# ATP-dependent RNA helicase (DDX51) in Gallus gallus [A0A1D5PR75]

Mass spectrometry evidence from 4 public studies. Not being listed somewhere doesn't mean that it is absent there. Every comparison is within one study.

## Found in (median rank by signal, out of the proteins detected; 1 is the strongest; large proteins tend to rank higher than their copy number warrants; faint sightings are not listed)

  DT40 cells; no. 1800 of 4100 (1 study)
  bursa of Fabricius (Gallus gallus with Reticuloendotheliosis virus); no. 2700 of 5600 (1 study)
  midbrain; no. 2800 of 5800 (1 study)
  chondrogenic micromass culture; no. 3200 of 5900 (1 study)

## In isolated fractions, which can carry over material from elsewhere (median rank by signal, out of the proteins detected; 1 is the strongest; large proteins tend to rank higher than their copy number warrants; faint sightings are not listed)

  DT40 cells, chromatin; no. 920 of 4200 (1 study)

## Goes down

  day 6 vs day 1 of chondrogenic culture — chondrogenic micromass cultures from chicken embryonic limb bud chondroprogenitor cells — 1.6× (n=3)